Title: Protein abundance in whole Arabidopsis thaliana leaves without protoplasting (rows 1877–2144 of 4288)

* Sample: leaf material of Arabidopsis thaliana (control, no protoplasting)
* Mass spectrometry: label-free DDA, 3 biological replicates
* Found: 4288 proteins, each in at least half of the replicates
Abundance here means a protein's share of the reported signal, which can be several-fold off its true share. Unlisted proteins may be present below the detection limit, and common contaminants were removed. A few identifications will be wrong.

rank,gene,protein,share (ppm)
1877,DHAR2,Glutathione S-transferase DHAR2,50
1878,RHIP1,RGS1-HXK1-interacting protein 1,50
1879,PGDH2,"D-3-phosphoglycerate dehydrogenase 2, chloroplastic",50
1880,At5g19140,Aluminium induced protein with YGL and LRDR motifs,50
1881,GUN4,"Tetrapyrrole-binding protein, chloroplastic",50
1882,At5g67630,P-loop containing nucleoside triphosphate hydrolases superfamily protein,50
1883,GAMMACAL2,"Gamma carbonic anhydrase-like 2, mitochondrial",50
1884,PPA5,Soluble inorganic pyrophosphatase 5,50
1885,AT1G04530.1,Tetratricopeptide repeat (TPR)-like superfamily protein,50
1886,PLDDELTA,Phospholipase D delta,49
1887,SBT2.5,Subtilisin-like protease SBT2.5,49
1888,PHOS34,Universal stress protein PHOS34,49
1889,NCL,Sodium/calcium exchanger NCL,49
1890,AXS1,UDP-D-apiose/UDP-D-xylose synthase 1,49
1891,HMGS,Hydroxymethylglutaryl-CoA synthase,49
1892,At4g26870,"Aspartate--tRNA ligase 1, cytoplasmic",49
1893,TIM50,Mitochondrial import inner membrane translocase subunit TIM50,49
1894,RABA4B,Ras-related protein RABA4b,49
1895,AKR4C10,Aldo-keto reductase family 4 member C10,49
1896,SG1,"protein SLOW GREEN 1, chloroplastic",49
1897,ILL4,IAA-amino acid hydrolase ILR1-like 4,49
1898,At1g04420,NAD(P)-linked oxidoreductase superfamily protein,49
1899,At5g42220,Ubiquitin-like superfamily protein,49
1900,At5g66470,"GTPase ERA-like, chloroplastic",49
1901,SCP2,Sterol carrier protein 2,49
1902,RABF2B,Ras-related protein RABF2b,49
1903,KOR,Endoglucanase 25,49
1904,At3g12050,Aha1 domain-containing protein,48
1905,HSP70-16,Heat shock 70 kDa protein 16,48
1906,PSA3,"Photosystem I assembly factor PSA3, chloroplastic",48
1907,ABCF3,ABC transporter F family member 3,48
1908,HSP90-6,"Heat shock protein 90-6, mitochondrial",48
1909,At1g65270,unknown protein,48
1910,At3g26960,Pollen Ole e 1 allergen and extensin family protein,48
1911,AT4G20760.1,NAD(P)-binding Rossmann-fold superfamily protein,48
1912,At1g60870,maternal effect embryo arrest 9,48
1913,At5g66420,LOCATED IN: cellular_component unknown,48
1914,GSTL2,"Glutathione S-transferase L2, chloroplastic",48
1915,At1g47710,Serpin-ZX,48
1916,TIM9,Mitochondrial import inner membrane translocase subunit TIM9,48
1917,At4g30600,signal recognition particle receptor alpha subunit family protein,48
1918,At2g30720,Thioesterase/thiol ester dehydrase-isomerase superfamily protein,48
1919,VSR1,Vacuolar-sorting receptor 1,48
1920,At1g09870,histidine acid phosphatase family protein,47
1921,GAUT1,Polygalacturonate 4-alpha-galacturonosyltransferase,47
1922,At2g07360,SH3 domain-containing protein,47
1923,UPL2,E3 ubiquitin-protein ligase UPL2,47
1924,RPL7D,Large ribosomal subunit protein uL30w,47
1925,HST,Shikimate O-hydroxycinnamoyltransferase,47
1926,WLIM1,LIM domain-containing protein WLIM1,47
1927,RFC4,Replication factor C subunit 4,47
1928,COX5B-1,"Cytochrome c oxidase subunit 5b-1, mitochondrial",47
1929,CYCLASE1,Cyclase-like protein 1,47
1930,NUP155,Nuclear pore complex protein NUP155,47
1931,SYP71,Syntaxin-71,47
1932,NUCL1,Nucleolin 1,47
1933,SDF2,Stromal cell-derived factor 2-like protein,47
1934,AOR,"NADPH-dependent alkenal/one oxidoreductase, chloroplastic",47
1935,SMC3,Structural maintenance of chromosomes protein 3,47
1936,VIII-1,Myosin-1,47
1937,BCAT4,Methionine aminotransferase BCAT4,46
1938,P4H4,Probable prolyl 4-hydroxylase 4,46
1939,AT1G09850.1,xylem bark cysteine peptidase 3,46
1940,At4g20440,small nuclear ribonucleoprotein associated protein B,46
1941,At2g23390,Uncharacterized protein,46
1942,At1g27190,Probable inactive receptor kinase At1g27190,46
1943,SOT17,Cytosolic sulfotransferase 17,46
1944,EXLA2,Expansin-like A2,46
1945,HIPL1,HIPL1 protein,46
1946,AEE9,Probable acyl-activating enzyme 9,46
1947,SEC10a,Exocyst complex component SEC10a,46
1948,At2g38770,P-loop containing nucleoside triphosphate hydrolases superfamily protein,46
1949,ECR,Very-long-chain enoyl-CoA reductase,45
1950,GAUT8,Galacturonosyltransferase 8,45
1951,FUC1,Alpha-L-fucosidase 1,45
1952,AT3G23570.1,alpha/beta-Hydrolases superfamily protein,45
1953,ABCI8,"Iron-sulfur cluster assembly SufBD family protein ABCI8, chloroplastic",45
1954,At3g06035,Uncharacterized GPI-anchored protein At3g06035,45
1955,GGAT2,Glutamate--glyoxylate aminotransferase 2,45
1956,GEBPL,GLABROUS1 enhancer-binding protein-like,45
1957,PP2AB2,Serine/threonine protein phosphatase 2A 55 kDa regulatory subunit B beta isoform,45
1958,VHA-G1,V-type proton ATPase subunit G1,45
1959,USP,UDP-sugar pyrophosphorylase,45
1960,GSL-OH,Probable 2-oxoacid dependent dioxygenase,45
1961,MAP2B,Methionine aminopeptidase 2B,45
1962,At3g30841,Cofactor-independent phosphoglycerate mutase,44
1963,CALS2,Callose synthase 2,44
1964,At1g79990,Coatomer subunit beta'-1,44
1965,At1g75680,Endoglucanase 10,44
1966,At3g27570,Sucrase/ferredoxin-like family protein,44
1967,UBP14,Ubiquitin carboxyl-terminal hydrolase 14,44
1968,RPL18B,Large ribosomal subunit protein eL18y,44
1969,At2g34560,P-loop containing nucleoside triphosphate hydrolases superfamily protein,44
1970,SS2,"Starch synthase 2, chloroplastic/amyloplastic",44
1971,At5g54750,Transport protein particle (TRAPP) component,44
1972,DPMS1,Dolichol-phosphate mannosyltransferase subunit 1,44
1973,At2g26730,Probable inactive receptor kinase At2g26730,44
1974,ndhI,"NAD(P)H-quinone oxidoreductase subunit I, chloroplastic",44
1975,At4g11175,"Translation initiation factor IF-1, chloroplastic",44
1976,IMPA1,Importin subunit alpha-1,44
1977,ATR1,NADPH--cytochrome P450 reductase 1,44
1978,TIF3K1,Eukaryotic translation initiation factor 3 subunit K,44
1979,PDLP2,Plasmodesmata-located protein 2,44
1980,AT3G48720.1,HXXXD-type acyl-transferase family protein,44
1981,PPC4-2,Probable protein phosphatase 2C 21,44
1982,NMT3,Phosphoethanolamine N-methyltransferase 3,43
1983,RH14,DEAD-box ATP-dependent RNA helicase 14,43
1984,EIF4E1,Eukaryotic translation initiation factor 4E-1,43
1985,DEGP7,Protease Do-like 7,43
1986,At1g18270,ketose-bisphosphate aldolase class-II family protein,43
1987,ECH2,"Enoyl-CoA hydratase 2, peroxisomal",43
1988,UEV1C,Ubiquitin-conjugating enzyme E2 variant 1C,43
1989,At5g35970,P-loop containing nucleoside triphosphate hydrolases superfamily protein,43
1990,NRP1,Nodulin-related protein 1,43
1991,C/VIF2,Cell wall / vacuolar inhibitor of fructosidase 2,43
1992,APG3,"Peptide chain release factor APG3, chloroplastic",43
1993,BETAC-AD,Beta-adaptin-like protein C,43
1994,PXM16,"Insulin-degrading enzyme-like 1, peroxisomal",43
1995,TOC132,"Translocase of chloroplast 132, chloroplastic",43
1996,AT4G08810.1,calcium ion binding,43
1997,VTI11,Vesicle transport v-SNARE 11,43
1998,At3g57990,unknown protein,43
1999,XXT2,Xyloglucan 6-xylosyltransferase 2,43
2000,At5g28740,Tetratricopeptide repeat (TPR)-like superfamily protein,43
2001,At1g06840,Probable LRR receptor-like serine/threonine-protein kinase At1g06840,43
2002,EMB86,"Alanine--tRNA ligase, chloroplastic/mitochondrial",43
2003,AT4G30720.1,FAD/NAD(P)-binding oxidoreductase family protein,43
2004,At3g08943,ARM repeat superfamily protein,43
2005,SKU5,Monocopper oxidase-like protein SKU5,43
2006,DHQS,"3-dehydroquinate synthase, chloroplastic",43
2007,IGPS,"Indole-3-glycerol phosphate synthase, chloroplastic",43
2008,AT4G38350.2,Patched family protein,43
2009,MTV1,Protein MODIFIED TRANSPORT TO THE VACUOLE 1,43
2010,TOPP2,Serine/threonine-protein phosphatase PP1 isozyme 2,42
2011,At1g70820,"phosphoglucomutase, putative / glucose phosphomutase, putative",42
2012,ERDJ3B,DnaJ protein ERDJ3B,42
2013,IMPL1,"Phosphatase IMPL1, chloroplastic",42
2014,ABCI7,"Protein ABCI7, chloroplastic",42
2015,At3g56130,biotin/lipoyl attachment domain-containing protein,42
2016,IPS1,Inositol-3-phosphate synthase isozyme 1,42
2017,CLPP2,"ATP-dependent Clp protease proteolytic subunit 2, mitochondrial",42
2018,AT1G34220.1,Regulator of Vps4 activity in the MVB pathway protein,42
2019,CLPT2,"ATP-dependent Clp protease ATP-binding subunit CLPT2, chloroplastic",42
2020,EXL3,GDSL esterase/lipase EXL3,42
2021,CYP97B3,"Cytochrome P450 97B3, chloroplastic",42
2022,MVD1,"Diphosphomevalonate decarboxylase MVD1, peroxisomal",42
2023,At5g03610,GDSL esterase/lipase At5g03610,42
2024,UREG,Urease accessory protein G,42
2025,SNX2A,Sorting nexin 2A,42
2026,MPC1,Mitochondrial pyruvate carrier 1,42
2027,At3g20790,NAD(P)-binding Rossmann-fold superfamily protein,42
2028,B''BETA,Serine/threonine protein phosphatase 2A regulatory subunit B''beta,42
2029,FPGS1,Folylpolyglutamate synthase,42
2030,At4g08350,Putative transcription elongation factor SPT5 homolog 1,42
2031,AGD7,ADP-ribosylation factor GTPase-activating protein AGD7,41
2032,At2g34160,Uncharacterized protein At2g34160,41
2033,SE,Serrate RNA effector molecule,41
2034,At1g23205,Plant invertase/pectin methylesterase inhibitor superfamily protein,41
2035,At1g31850,Probable methyltransferase PMT20,41
2036,At5g24690,Protein of unknown function (DUF3411),41
2037,At1g60590,Pectin lyase-like superfamily protein,41
2038,RPL28,Large ribosomal subunit protein bL28c,41
2039,PLAT2,PLAT domain-containing protein 2,41
2040,NUP98A,Nuclear pore complex protein NUP98A,41
2041,At2g16630,Pollen Ole e 1 allergen and extensin family protein,41
2042,AT2G47960.1,unknown protein,41
2043,MKK2,Mitogen-activated protein kinase kinase 2,41
2044,CP12-2,"Calvin cycle protein CP12-2, chloroplastic",41
2045,At2g20690,lumazine-binding family protein,41
2046,GSTF7,Glutathione S-transferase F7,41
2047,PAT1,"Anthranilate phosphoribosyltransferase, chloroplastic",41
2048,CLPR1,"ATP-dependent Clp protease proteolytic subunit-related protein 1, chloroplastic",41
2049,SKP1A,SKP1-like protein 1A,41
2050,CYTC-1,Cytochrome c-1,41
2051,At2g33845,"Nucleic acid-binding, OB-fold-like protein",41
2052,GDPDL4,Glycerophosphodiester phosphodiesterase GDPDL4,41
2053,PNSL3,"Photosynthetic NDH subunit of lumenal location 3, chloroplastic",40
2054,At3g03340,LUC7 related protein,40
2055,UKL2,"Uridine/cytidine kinase UKL1, chloroplastic",40
2056,At1g53430,Probable LRR receptor-like serine/threonine-protein kinase At1g53430,40
2057,PMRT15,Protein arginine N-methyltransferase 1.5,40
2058,RAE1,Protein RAE1,40
2059,KEA1,"K(+) efflux antiporter 1, chloroplastic",40
2060,ndhN,"NAD(P)H-quinone oxidoreductase subunit N, chloroplastic",40
2061,At5g11680,FUNCTIONS IN: molecular_function unknown,40
2062,PP2AA3,Serine/threonine-protein phosphatase 2A 65 kDa regulatory subunit A gamma isoform,40
2063,UPL3,E3 ubiquitin-protein ligase UPL3,40
2064,ALT3,"Acyl-acyl carrier protein thioesterase ATL3, chloroplastic",40
2065,At5g13030,unknown protein,40
2066,At1g05350,Ubiquitin-like modifier-activating enzyme 5,40
2067,ELF5A-3,Eukaryotic translation initiation factor 5A-3,40
2068,EXL5,Protein EXORDIUM-like 5,40
2069,At3g03060,P-loop containing nucleoside triphosphate hydrolases superfamily protein,40
2070,SEC24A,Protein transport protein SEC24 A,40
2071,ACX1.2,Putative peroxisomal acyl-coenzyme A oxidase 1.2,40
2072,At5g26280,TRAF-like family protein,40
2073,RPN2A,26S proteasome non-ATPase regulatory subunit 1 homolog A,40
2074,CIPK26,CBL-interacting serine/threonine-protein kinase 26,40
2075,rpl23-A,Large ribosomal subunit protein uL23cz/uL23cy,40
2076,SDR1,(+)-neomenthol dehydrogenase,40
2077,SR34,Serine/arginine-rich-splicing factor SR34,40
2078,At2g04570,GDSL esterase/lipase At2g04570,40
2079,THO2,THO complex subunit 2,39
2080,CLASP,CLIP-associated protein,39
2081,QCR9,"Cytochrome b-c1 complex subunit 9, mitochondrial",39
2082,PMD2,Peroxisomal and mitochondrial division factor 2,39
2083,At5g08650,"Translation factor GUF1 homolog, chloroplastic",39
2084,TMK3,Receptor-like kinase TMK3,39
2085,At1g62640,"Beta-ketoacyl-[acyl-carrier-protein] synthase III, chloroplastic",39
2086,XXT5,Probable xyloglucan 6-xylosyltransferase 5,39
2087,ND2,NADH-ubiquinone oxidoreductase chain 2,39
2088,At5g48960,"HAD-superfamily hydrolase, subfamily IG, 5'-nucleotidase",39
2089,At2g28430,unknown protein,39
2090,IQD32,Protein IQ-DOMAIN 32,39
2091,CKA2,Casein kinase II subunit alpha-2,39
2092,PPOX2,"Protoporphyrinogen oxidase 2, chloroplastic/mitochondrial",39
2093,PRP39-1,Pre-mRNA-processing factor 39-1,39
2094,At3g25150,Nuclear transport factor 2 (NTF2) family protein with RNA binding (RRM-RBD-RNP motifs) domain,39
2095,SPPA,"Serine protease SPPA, chloroplastic",39
2096,At5g28040,Probable transcription factor At5g28040,39
2097,ACCT2,Acetyl-CoA acetyltransferase 2,39
2098,LGALDH,L-galactose dehydrogenase,39
2099,RCCR,"Red chlorophyll catabolite reductase, chloroplastic",39
2100,APP2,Aminopeptidase P2,39
2101,SQD1,"UDP-sulfoquinovose synthase, chloroplastic",39
2102,XCP2,Cysteine protease XCP2,39
2103,MURE,"UDP-N-acetylmuramoyl-L-alanyl-D-glutamate--2,6-diaminopimelate ligase MurE homolog, chloroplastic",39
2104,At5g07340,Calnexin homolog 2,39
2105,UGT88A1,UDP-glycosyltransferase 88A1,38
2106,AT5G08450.3,FUNCTIONS IN: molecular_function unknown,38
2107,ISPD,"2-C-methyl-D-erythritol 4-phosphate cytidylyltransferase, chloroplastic",38
2108,LHCA2,"Photosystem I chlorophyll a/b-binding protein 2, chloroplastic",38
2109,AT5G38530.1,tryptophan synthase beta type 2,38
2110,At3g12080,GTP-binding family protein,38
2111,DELTA-OAT,"Ornithine aminotransferase, mitochondrial",38
2112,At4g01037,"Protein WHAT'S THIS FACTOR 1 homolog, chloroplastic",38
2113,PAB,"Protein IN CHLOROPLAST ATPASE BIOGENESIS, chloroplastic",38
2114,At5g27560,Domain of unknown function (DUF1995),38
2115,CID12,Polyadenylate-binding protein-interacting protein 12,38
2116,GB210,Nuclear pore complex protein GP210,38
2117,At4g27700,"Rhodanese-like domain-containing protein 14, chloroplastic",38
2118,AP2M,AP-2 complex subunit mu,38
2119,PTEN2A,"Phosphatidylinositol 3,4,5-trisphosphate 3-phosphatase and protein-tyrosine-phosphatase PTEN2A",38
2120,RPL19B,Large ribosomal subunit protein eL19z,38
2121,ATP4,ATP synthase protein MI25,38
2122,RZ1A,Glycine-rich RNA-binding protein RZ1A,38
2123,CCD4,"Probable carotenoid cleavage dioxygenase 4, chloroplastic",38
2124,ADF3,Actin-depolymerizing factor 3,38
2125,VHA-a2,V-type proton ATPase subunit a2,38
2126,At3g15360,"Thioredoxin M4, chloroplastic",38
2127,At1g18250,Thaumatin-like protein,38
2128,ADT3,"Arogenate dehydratase 3, chloroplastic",38
2129,DRG3,Developmentally-regulated G-protein 3,38
2130,DIR19,Dirigent protein 19,38
2131,MTN1,5'-methylthioadenosine nucleosidase,38
2132,PDIL2-3,Protein disulfide-isomerase 2-3,38
2133,AT1G29920.1,chlorophyll A/B-binding protein 2,38
2134,CSP1,Cold shock protein 1,38
2135,PUR7,"Phosphoribosylaminoimidazole-succinocarboxamide synthase, chloroplastic",38
2136,SEC23A,Protein transport protein SEC23 A,38
2137,At4g33360,NAD(P)-binding Rossmann-fold superfamily protein,37
2138,SRP-54C,Signal recognition particle subunit SRP54 3,37
2139,NUP62,Nuclear pore complex protein NUP62,37
2140,AT1G29310.1,SecY protein transport family protein,37
2141,MENB,"1,4-dihydroxy-2-naphthoyl-CoA synthase, peroxisomal",37
2142,At3g11800,unknown protein,37
2143,SCYL2B,SCY1-like protein 2 B,37
2144,FC2,"Ferrochelatase-2, chloroplastic",37